Carbohydrate sulfotransferase (A0A3Q2U4V7), Gallus gallus

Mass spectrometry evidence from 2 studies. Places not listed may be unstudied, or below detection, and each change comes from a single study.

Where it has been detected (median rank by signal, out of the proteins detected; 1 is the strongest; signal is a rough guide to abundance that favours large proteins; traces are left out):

chondrogenic micromass culture: no. 2300 of 5900 (1 study)

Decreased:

day 15 vs day 1 of chondrogenic culture [chondrogenic micromass cultures from chicken embryonic limb bud chondroprogenitor cells]: 1.6× (n=3)

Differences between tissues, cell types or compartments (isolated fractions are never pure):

migrasomes (collagen) vs cell body [Gallus gallus embryo cells]: 3.6× higher (n=3)
migrasomes (trypsin) vs cell body [Gallus gallus embryo cells]: 2.8× higher (n=2)